Proteins in the oral secretion of Spodoptera littoralis larvae reared on artificial diet

Oral secretion was collected from fifth-instar Egyptian cotton leafworm caterpillars (Spodoptera littoralis) reared from hatching on a laboratory artificial diet, with secretions of ten larvae pooled per sample. The secretion is mostly regurgitated gut fluid plus saliva. It contains digestive enzymes and compounds that plants can detect when they are being eaten.

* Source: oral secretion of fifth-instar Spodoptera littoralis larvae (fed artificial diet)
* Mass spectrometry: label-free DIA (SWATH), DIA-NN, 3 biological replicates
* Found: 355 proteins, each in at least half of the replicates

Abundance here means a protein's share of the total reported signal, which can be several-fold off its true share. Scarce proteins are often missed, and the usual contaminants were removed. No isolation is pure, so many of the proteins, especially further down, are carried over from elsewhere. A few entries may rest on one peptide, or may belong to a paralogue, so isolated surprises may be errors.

rank,gene or accession,protein,abundance (%),found in
1,HW555_001549,Peptidase S1 domain-containing protein,12,3/3
2,HW555_001501,Peptidase S1 domain-containing protein,7.1,3/3
3,SFRICE_013816,SFRICE_013816,5.5,3/3
4,HW555_001000,NodB homology domain-containing protein,5.5,3/3
5,HW555_003756,GH18 domain-containing protein,3.4,3/3
6,SFRICE_007157,SFRICE_007157,3.1,3/3
7,SFRICE_000211,SFRICE_000211,1.7,3/3
8,SFRICE_006521,SFRICE_006521,1.7,3/3
9,HW555_001359,Lipase domain-containing protein,1.6,3/3
10,SFRICE_036629,SFRICE_036629,1.6,3/3
11,C7FF06,Chymotrypsin-like protein,1.4,3/3
12,B3F884,trypsin,1.3,3/3
13,HF086_015882,Peptidase S1 domain-containing protein,1.3,2/3
14,SFRICE_004989,SFRICE_004989,1.3,3/3
15,HW555_011384,Peptidase S1 domain-containing protein,1.3,3/3
16,HW555_008241,Peptidase S1 domain-containing protein,1.1,3/3
17,HW555_006834,Apolipophorin,1,3/3
18,HW555_003874,Ferritin,1,3/3
19,HW555_010588,Peptidase C45 hydrolase domain-containing protein,0.98,3/3
20,HW555_011934,MD-2-related lipid-recognition domain-containing protein,0.87,3/3
21,SFRICE_025759,SFRICE_025759,0.81,3/3
22,HW555_008665,DsRNase,0.78,3/3
23,HW555_003873,Ferritin,0.74,3/3
24,HF086_007261,Eukaryotic translation initiation factor 3 subunit B,0.7,3/3
25,HF086_010079,Nucleoside diphosphate kinase,0.69,3/3
26,HW555_005525,Glucose-methanol-choline oxidoreductase N-terminal domain-containing protein,0.65,3/3
27,HW555_006136,NADP-dependent oxidoreductase domain-containing protein,0.64,3/3
28,chbp1,Polycalin,0.63,3/3
29,HW555_004087,Uncharacterized protein,0.58,3/3
30,I6T7S5,SP1,0.57,3/3
31,HW555_009242,Carboxylesterase type B domain-containing protein,0.56,3/3
32,HW555_011385,Peptidase S1 domain-containing protein,0.56,3/3
33,HSC70,Endoplasmic reticulum chaperone BIP,0.55,3/3
34,I0B5X0,REPAT43,0.54,3/3
35,HW555_009332,Glucose-methanol-choline oxidoreductase N-terminal domain-containing protein,0.53,3/3
36,SFRICE_027335,SFRICE_027335,0.49,3/3
37,LOC118274789,tyrosinase,0.47,3/3
38,SFRICE_038620,SFRICE_038620,0.46,3/3
39,SFRICE041909.2,SFRICE041909.2,0.44,2/3
40,HW555_001494,Peptidase S1 domain-containing protein,0.43,3/3
41,SFRICE005206.2,Collagenase,0.4,3/3
42,HF086_005963,trypsin,0.39,3/3
43,LOC118268330,Peptidyl-prolyl cis-trans isomerase,0.39,3/3
44,Ins1,Insecticyanin 1,0.38,3/3
45,HW555_011935,MD-2-related lipid-recognition domain-containing protein,0.38,3/3
46,HW555_008605,Vitellogenin domain-containing protein,0.37,3/3
47,SFRICE_018924,SFRICE_018924,0.36,3/3
48,SFRICE_005962,SFRICE_005962,0.35,3/3
49,HW555_008606,Vitellogenin,0.34,3/3
50,HW555_004593,Peptidase S1 domain-containing protein,0.33,3/3
51,HW555_001894,Lipase domain-containing protein,0.32,3/3
52,HW555_003301,beta-glucosidase,0.31,3/3
53,HW555_005492,"Fatty acid-binding protein, muscle",0.31,3/3
54,A0A1U8HET9,,0.31,3/3
55,HW555_006157,Uncharacterized protein,0.3,3/3
56,HF086_017979,Catalase,0.3,3/3
57,A7L8D1,tyrosinase,0.29,3/3
58,dsRNase1,DNA/RNA non-specific endonuclease,0.29,3/3
59,HW555_005156,Serpin domain-containing protein,0.27,3/3
60,HW555_004088,Uncharacterized protein,0.26,3/3
61,HW555_002923,Cytosolic beta-glucosidase,0.26,3/3
62,HW555_008600,Alkaline phosphatase,0.26,3/3
63,HW555_001388,Malate dehydrogenase,0.25,3/3
64,HW555_011545,Uncharacterized protein,0.24,3/3
65,I0B5W8,REPAT46,0.24,3/3
66,HW555_001672,Uncharacterized protein,0.23,3/3
67,D3GDM6,Carboxylic ester hydrolase,0.23,3/3
68,HW555_006369,Serpin domain-containing protein,0.23,3/3
69,A0A6B7KPM0,TLP-20,0.22,3/3
70,A0A2G3BG75,,0.22,2/3
71,SFRICE_013388,SFRICE_013388,0.22,3/3
72,HW555_000689,Peptidase S1 domain-containing protein,0.21,3/3
73,HW555_001733,Methionine-rich storage protein,0.21,3/3
74,A7UME2,,0.2,3/3
75,HW555_003344,Peroxidase,0.2,3/3
76,SFRICE_005346,peroxidase,0.2,3/3
77,SFRICE_026070,SFRICE_026070,0.19,3/3
78,A0A2G3C3B1,,0.19,2/3
79,HW555_002937,Glucose-methanol-choline oxidoreductase N-terminal domain-containing protein,0.19,2/3
80,HW555_008301,Lipase,0.19,3/3
81,SFRICE042002.2,SFRICE024199.2,0.19,3/3
82,HW555_008016,Aminopeptidase N,0.18,3/3
83,SPLIT_LOCUS12024,REPAT32,0.18,3/3
84,HW555_012120,apyrase,0.18,3/3
85,HW555_012448,Peptidoglycan-recognition protein,0.18,3/3
86,SFRICE_006889,folate gamma-glutamyl hydrolase,0.18,3/3
87,A0A2G3CVD6,,0.17,2/3
88,SFRICE_039950,SFRICE_039950,0.17,2/3
89,SFRICE_006509,SFRICE_006509,0.17,3/3
90,SFRICE_013669,alpha-amylase,0.17,2/3
91,HW555_005529,CN hydrolase domain-containing protein,0.17,3/3
92,HF086_012161,Fructose-bisphosphate aldolase,0.16,3/3
93,HW555_004700,Beta-galactosidase,0.16,2/3
94,L7X1F1,Peritrophin-like protein,0.15,3/3
95,I0B5X3,REPAT1,0.15,3/3
96,HW555_009513,transketolase,0.15,3/3
97,SFRICE_010709,Aminopeptidase N,0.15,3/3
98,HW555_007227,GH16 domain-containing protein,0.15,3/3
99,LOC111353983,Cytochrome c,0.15,3/3
100,HW555_002570,Peptidase S1 domain-containing protein,0.15,3/3
101,A0A7L7S9E5,,0.15,3/3
102,HW555_010060,Inter-alpha-trypsin inhibitor heavy chain H4-like,0.14,3/3
103,SFRICE_013091,Sphingomyelin phosphodiesterase,0.14,3/3
104,LOC118278170,trypsin,0.14,3/3
105,A0A1U8H8L1,,0.13,2/3
106,HW555_000284,Tropomyosin,0.13,2/3
107,HW555_000072,Alpha-amylase,0.13,3/3
108,A0A2G3CRS8,,0.13,3/3
109,HW555_005975,Uncharacterized protein,0.13,3/3
110,HW555_008908,Glucosylceramidase,0.13,3/3
111,HW555_000389,Glyceraldehyde-3-phosphate dehydrogenase,0.13,3/3
112,Q0VIL7,chitinase,0.12,2/3
113,HW555_000092,Peroxisomal multifunctional enzyme type 2,0.12,3/3
114,HW555_002568,Peptidase S1 domain-containing protein,0.12,3/3
115,Q86M89,Chymotrypsin,0.12,2/3
116,HW555_010312,Peptidase M14 domain-containing protein,0.12,3/3
117,SFRICE_020340,SFRICE_020340,0.12,3/3
118,HW555_009616,6-phosphogluconolactonase,0.12,3/3
119,HW555_012117,Peptidase S1 domain-containing protein,0.12,2/3
120,HW555_010706,ZP domain-containing protein,0.12,3/3
121,SFRICE_008455,SFRICE_008455,0.11,3/3
122,SFRICE_025921,SFRICE_025921,0.11,2/3
123,HW555_000322,Peptidase S1 domain-containing protein,0.11,3/3
124,H9JM38,,0.11,2/3
125,HW555_003315,Uncharacterized protein,0.11,3/3
126,R4I3I6,Cadherin-like receptor,0.11,3/3
127,HW555_000500,Proteasome subunit alpha type,0.1,3/3
128,HW555_007136,Peripheral-type benzodiazepine receptor,0.1,2/3
129,SFRICE_001959,Hemolin,0.1,3/3
130,HW555_003793,"Medium-chain specific acyl-CoA dehydrogenase, mitochondrial",0.1,3/3
131,HW555_000749,Yellow-d,0.1,3/3
132,HW555_011034,Uncharacterized protein,0.1,3/3
133,HW555_002479,long-chain-fatty-acid--CoA ligase,0.099,3/3
134,HF086_003135,"Cytochrome b-c1 complex subunit Rieske, mitochondrial",0.097,3/3
135,HF086_000122,S-(hydroxymethyl)glutathione dehydrogenase,0.097,3/3
136,HW555_013025,Glucose-methanol-choline oxidoreductase N-terminal domain-containing protein,0.096,3/3
137,HW555_005397,Carboxylesterase type B domain-containing protein,0.091,3/3
138,SFRICE_022502,SFRICE_022502,0.091,3/3
139,A0A2G3DAP6,,0.091,3/3
140,SFRICE_030280,SFRICE_030280,0.091,2/3
141,SFRICE_009672,SFRICE_009672,0.089,3/3
142,A0A3S2LUA1,,0.089,2/3
143,HW555_007753,Uncharacterized protein,0.088,2/3
144,HW555_004400,Peptidase M14 domain-containing protein,0.087,3/3
145,SFRICE_004608,SFRICE_004608,0.085,3/3
146,A0A1U8DY61,,0.084,2/3
147,HW555_004939,Gelsolin-like domain-containing protein,0.084,2/3
148,HW555_004361,Lipase,0.083,3/3
149,HW555_008012,Uncharacterized protein,0.082,3/3
150,Hsp70,Heat shock 70 kDa protein cognate 4,0.08,3/3
151,HW555_013662,Glucosidase II subunit alpha,0.08,3/3
152,A0A7G7LN54,Aminopeptidase,0.077,3/3
153,HW555_003595,Juvenile hormone binding protein,0.077,2/3
154,SFRICE_029997,SFRICE_029997,0.076,3/3
155,HW555_006068,NADP-dependent oxidoreductase domain-containing protein,0.074,3/3
156,HW555_007699,xanthine dehydrogenase,0.072,2/3
157,SFRICE_017305,SFRICE_017305,0.072,2/3
158,HW555_007384,Phosphatidylethanolamine binding protein,0.072,3/3
159,HW555_007957,Peptidase S1 domain-containing protein,0.072,3/3
160,LOC118272993,SFRICE_006072,0.071,2/3
161,HW555_006134,NADP-dependent oxidoreductase domain-containing protein,0.07,3/3
162,HW555_008745,Carboxylesterase type B domain-containing protein,0.069,2/3
163,A0A1U8HET6,,0.068,2/3
164,SFRICE_012887,SFRICE_012887,0.067,3/3
165,SFRICE_002762,SFRICE_002762,0.067,3/3
166,A0A2G3BKI1,,0.066,3/3
167,HW555_010481,Retinoid-inducible serine carboxypeptidase,0.066,3/3
168,HW555_003409,cystathionine gamma-lyase,0.066,3/3
169,HW555_009636,Uncharacterized protein,0.065,3/3
170,SFRICE_011749,SFRICE_011749,0.064,3/3
171,HW555_001491,Peptidase S1 domain-containing protein,0.064,3/3
172,dsRNase4,DNA/RNA non-specific endonuclease,0.063,3/3
173,HW555_006869,Peptidase M14 domain-containing protein,0.063,3/3
174,HW555_004949,EGF-like domain-containing protein,0.062,3/3
175,HF086_005540,Proteasome subunit alpha type,0.061,3/3
176,D2KHJ0,Trehalase,0.061,3/3
177,HW555_009122,Aldehyde dehydrogenase domain-containing protein,0.06,3/3
178,SFRICE_010347,SFRICE_010347,0.06,2/3
179,SFRICE_035522,SFRICE_035522,0.06,2/3
180,Q4W6G2,,0.057,3/3
181,A6YRR6,Hexamerine,0.057,2/3
182,T-6,trypsin,0.057,3/3
183,HW555_003028,Isocitrate dehydrogenase [NADP],0.057,3/3
184,HW555_004161,Serpin domain-containing protein,0.055,3/3
185,HW555_002642,beta-glucosidase,0.054,3/3
186,HF086_009639,NAD(P)-binding domain-containing protein,0.053,3/3
187,SFRICE017772.2,SFRICE017772.2,0.052,3/3
188,HW555_011854,thioredoxin-disulfide reductase (NADPH),0.051,3/3
189,HW555_001357,Lipase domain-containing protein,0.051,3/3
190,HW555_001674,Uncharacterized protein,0.05,3/3
191,H9IW77,,0.05,3/3
192,HW555_013460,Peptidase S1 domain-containing protein,0.049,3/3
193,HW555_003394,Hemolin,0.049,2/3
194,HW555_011964,Acetyl-CoA hydrolase,0.048,3/3
195,HF086_016322,Translationally-controlled tumor protein homolog,0.047,2/3
196,HW555_001492,Peptidase S1 domain-containing protein,0.046,3/3
197,CTLP2,Chymotrypsin-like protein 2,0.046,2/3
198,POX-J,POX-J,0.045,3/3
199,HW555_011952,Lipase domain-containing protein,0.045,2/3
200,HW555_012115,Peptidase S1 domain-containing protein,0.045,3/3
201,HW555_001499,Peptidase S1 domain-containing protein,0.045,3/3
202,HW555_008631,Serine hydroxymethyltransferase,0.044,3/3
203,HW555_002366,L-dopachrome isomerase,0.043,3/3
204,SFRICE_004230,SFRICE_004230,0.042,2/3
205,POX-C,thioredoxin-dependent peroxiredoxin,0.042,3/3
206,HW555_003916,Phenoloxidase-activating factor 2,0.042,3/3
207,HW555_011386,Peptidase S1 domain-containing protein,0.041,2/3
208,A0A1U8FQ55,,0.041,2/3
209,A0A2G3DED0,,0.041,2/3
210,HF086_006991,Triosephosphate isomerase,0.041,3/3
211,HF086_008649,Dihydrolipoyl dehydrogenase,0.04,3/3
212,HW555_010346,Acetyltransferase,0.04,3/3
213,A0A2G3C1R3,,0.039,3/3
214,HW555_006448,Coatomer subunit beta',0.039,2/3
215,HW555_001472,"Probable methylmalonate-semialdehyde/malonate-semialdehyde dehydrogenase [acylating], mitochondrial",0.038,3/3
216,SFRICE_021800,dihydrolipoyllysine-residue acetyltransferase,0.038,3/3
217,A0A1U8HD83,,0.038,3/3
218,HW555_007007,proteasome endopeptidase complex,0.037,3/3
219,A7BJ77,,0.037,3/3
220,HW555_000234,Peptidase M1 leukotriene A4 hydrolase/aminopeptidase C-terminal domain-containing protein,0.037,3/3
221,HF086_010709,Proteasome subunit alpha type,0.036,3/3
222,HF086_005554,Proteasome subunit beta,0.036,2/3
223,SFRICE_023090,SFRICE_023090,0.036,3/3
224,LOC118281561,Pyruvate kinase,0.036,2/3
225,LOC118273211,Profilin,0.036,2/3
226,HW555_004182,S-formylglutathione hydrolase,0.035,2/3
227,HW555_002569,Peptidase S1 domain-containing protein,0.035,3/3
228,HF086_002138,glutamate dehydrogenase [NAD(P)(+)],0.034,2/3
229,HW555_010238,Zinc carboxypeptidase A 1,0.034,3/3
230,ACY1,N-acyl-aliphatic-L-amino acid amidohydrolase,0.033,3/3
231,HW555_003977,Glyoxylate reductase/hydroxypyruvate reductase,0.033,2/3
232,SFRICE_020631,SFRICE_020631,0.033,3/3
233,SFRICE_013424,SFRICE_013424,0.033,3/3
234,HW555_002950,Glucose-methanol-choline oxidoreductase N-terminal domain-containing protein,0.033,2/3
235,HW555_007295,Elongation factor 1-gamma,0.033,3/3
236,HW555_007961,Malic enzyme,0.032,3/3
237,HW555_001497,Peptidase S1 domain-containing protein,0.031,3/3
238,HW555_001896,Lipase domain-containing protein,0.031,3/3
239,HW555_003966,Kazal-like domain-containing protein,0.031,3/3
240,HW555_010181,Bleomycin hydrolase,0.031,2/3
241,HW555_009946,DUF1907 domain-containing protein,0.031,2/3
242,HW555_003312,Cytosol aminopeptidase domain-containing protein,0.03,2/3
243,C0KJJ4,Heat shock protein 70,0.03,3/3
244,LOC118277296,6-pyruvoyl tetrahydrobiopterin synthase,0.03,2/3
245,SFRICE_017138,apyrase,0.029,3/3
246,HW555_010656,Aldehyde dehydrogenase domain-containing protein,0.029,2/3
247,HW555_006927,MD-2-related lipid-recognition domain-containing protein,0.029,2/3
248,HW555_010912,Uncharacterized protein,0.028,2/3
249,HW555_000122,Proteasome subunit alpha type,0.028,2/3
250,HW555_014224,Glucose-1-phosphatase,0.027,2/3
251,A0A2G2ZP56,,0.027,2/3
252,HW555_003535,Alkaline phosphatase,0.026,3/3
253,HW555_005507,NADP-dependent oxidoreductase domain-containing protein,0.026,3/3
254,SFRICE_030342,SFRICE_030342,0.026,3/3
255,SFRICE_012024,SFRICE_012024,0.026,3/3
256,I0B5X5,REPAT6,0.026,2/3
257,HW555_006115,CUB domain-containing protein,0.025,2/3
258,HW555_007108,Uncharacterized protein,0.025,3/3
259,HW555_007479,Chitin-binding type-2 domain-containing protein,0.024,3/3
260,C0LRA9,"Alpha-1,4 glucan phosphorylase",0.024,2/3
261,HF086_013446,Adenosylhomocysteinase,0.023,3/3
262,HW555_005175,Dipeptidyl peptidase 3,0.023,3/3
263,A0A2G3AX26,,0.022,2/3
264,A0A2G3A6D3,,0.022,2/3
265,HW555_004779,Neutral ceramidase,0.022,3/3
266,HW555_012507,acylaminoacyl-peptidase,0.022,3/3
267,HW555_005651,Aconitate hydratase,0.022,2/3
268,W5D003,,0.022,3/3
269,SFRICE_003383,Glucosylceramidase,0.022,3/3
270,HW555_003081,FAD-binding PCMH-type domain-containing protein,0.022,3/3
271,HW555_009751,Aconitase/3-isopropylmalate dehydratase large subunit alpha/beta/alpha domain-containing protein,0.022,3/3
272,HW555_003354,Fibrillar collagen NC1 domain-containing protein,0.021,2/3
273,APN5,Aminopeptidase,0.021,3/3
274,HF086_015531,Heat shock protein 60,0.021,3/3
275,HF086_003891,cystathionine gamma-lyase,0.021,2/3
276,D6BNT9,Glucose-6-phosphate isomerase,0.021,2/3
277,SFRICE_011944,SFRICE_011944,0.021,3/3
278,HW555_004443,succinate dehydrogenase,0.02,2/3
279,HW555_013171,Lipase domain-containing protein,0.02,2/3
280,HW555_004189,Serpin domain-containing protein,0.02,3/3
281,A0A2G2ZG61,,0.02,3/3
282,W5B7W5,,0.019,3/3
283,HW555_001177,Proteasome subunit beta,0.019,2/3
284,HW555_008335,Papilin,0.019,2/3
285,HW555_001360,Lipase domain-containing protein,0.019,3/3
286,M4TAA6,Odorant binding protein 6,0.019,3/3
287,HW555_007692,N-acyl-aliphatic-L-amino acid amidohydrolase,0.018,3/3
288,HF086_005355,REPAT33,0.018,3/3
289,HW555_009489,Uncharacterized protein,0.017,2/3
290,A0A1U8GMT6,,0.017,2/3
291,SFRICE_007833,SFRICE_007833,0.017,3/3
292,HW555_007170,Serpin domain-containing protein,0.017,2/3
293,HW555_008840,Carboxylesterase type B domain-containing protein,0.017,2/3
294,HW555_010526,C-type lectin domain-containing protein,0.017,2/3
295,HW555_009480,Gamma-glutamyltransferase,0.016,3/3
296,HW555_012739,glutathione transferase,0.016,2/3
297,HW555_013574,Sucrose-6-phosphate hydrolase,0.016,3/3
298,HW555_007349,Prostaglandin reductase 1,0.016,3/3
299,HW555_007411,"3-hydroxyisobutyryl-CoA hydrolase, mitochondrial",0.015,2/3
300,HW555_010822,Fumarylacetoacetase-like C-terminal domain-containing protein,0.015,2/3
301,HW555_001316,Prolyl endopeptidase,0.015,3/3
302,HW555_004484,Gamma-glutamyl transpeptidase,0.015,2/3
303,HW555_003513,Peptidase S1 domain-containing protein,0.014,3/3
304,HW555_002864,Beta-glucuronidase,0.014,2/3
305,ALP2,Alkaline phosphatase,0.014,3/3
306,HW555_000494,Aldose 1-epimerase,0.014,2/3
307,SFRICE_002914,SFRICE_002914,0.014,2/3
308,A0A2G3CK40,,0.014,3/3
309,apn2,Aminopeptidase,0.013,3/3
310,HW555_011688,dihydropyrimidinase,0.013,2/3
311,HW555_008374,Protein disulfide-isomerase,0.013,3/3
312,HW555_001665,Transferrin,0.012,2/3
313,HW555_002726,Adenosine kinase,0.012,2/3
314,HW555_011121,Aspartate aminotransferase,0.012,2/3
315,GSTS1,glutathione transferase,0.011,2/3
316,HW555_000319,Peptidase S1 domain-containing protein,0.011,2/3
317,A0A077RU67,,0.011,2/3
318,HW555_002140,Protein mesh,0.011,2/3
319,A0A1B5GE57,,0.011,3/3
320,SFRICE_004796,SFRICE_004796,0.011,2/3
321,HW555_006262,Serpin domain-containing protein,0.011,2/3
322,HW555_006698,Serpin domain-containing protein,0.011,2/3
323,HW555_008309,Peptidase S1 domain-containing protein,0.01,2/3
324,HW555_005906,Cytosol aminopeptidase domain-containing protein,0.01,2/3
325,SFRICE_017178,SFRICE_017178,0.0097,3/3
326,HW555_008045,Nidogen,0.0094,2/3
327,HW555_004236,Proteasome subunit beta,0.009,2/3
328,SFRICE_017429,SFRICE_017429,0.0089,2/3
329,A0A3S2LXV4,,0.0089,2/3
330,SFRICE_007171,N-acyl-aliphatic-L-amino acid amidohydrolase,0.0085,2/3
331,SFRICE_024056,SFRICE_024056,0.0083,2/3
332,HW555_014259,Glucose-methanol-choline oxidoreductase N-terminal domain-containing protein,0.0082,3/3
333,HW555_010657,Aldehyde dehydrogenase domain-containing protein,0.0079,2/3
334,HW555_002765,Fumarylacetoacetase,0.0077,2/3
335,HW555_000294,Proteasome subunit beta,0.0071,2/3
336,HW555_013313,Flavin-containing monooxygenase,0.007,2/3
337,HF086_006203,Proteasome subunit beta type-1,0.007,2/3
338,SFRICE_001796,Bifunctional purine biosynthesis protein ATIC,0.0069,2/3
339,HW555_009592,Uncharacterized protein,0.0068,3/3
340,SFRICE_021328,SFRICE_021328,0.0065,2/3
341,H9J398,,0.0062,2/3
342,HW555_001126,Uncharacterized protein,0.0062,3/3
343,HF086_000124,Ribosomal protein eL8/eL30/eS12/Gadd45 domain-containing protein,0.0061,2/3
344,HW555_011380,Beta-hexosaminidase,0.006,2/3
345,HW555_006855,Peptidase M14 domain-containing protein,0.006,2/3
346,LOC118268504,phosphoserine transaminase,0.0059,2/3
347,HW555_008598,Alkaline phosphatase,0.0049,2/3
348,B7SVK5,"Beta-1,3-glucanase",0.0047,2/3
349,HW555_012747,Uncharacterized protein,0.0045,2/3
350,SFRICE_001329,SFRICE_001329,0.0042,2/3
351,HW555_001498,Peptidase S1 domain-containing protein,0.0036,2/3
352,A0A6J1P6C0,,0.0031,2/3
353,A0A2G3D999,,0.0029,2/3
354,HW555_013091,Lipase domain-containing protein,0.0023,2/3
355,HW555_008814,Ig-like domain-containing protein,0.0011,2/3

S1 serine peptidases lead the list, followed by a NodB-domain protein (the domain of chitin deacetylases), a GH18 chitinase-like protein, a lipase and a dsRNA-degrading nuclease, which fits a largely digestive fluid. Apolipophorin, ferritin, vitellogenin-like proteins, insecticyanin and hexamerin are normally hemolymph or fat-body proteins, so some body fluid or tissue material may enter the secretion during collection. Many identifications rest on automatic annotations from related Spodoptera species.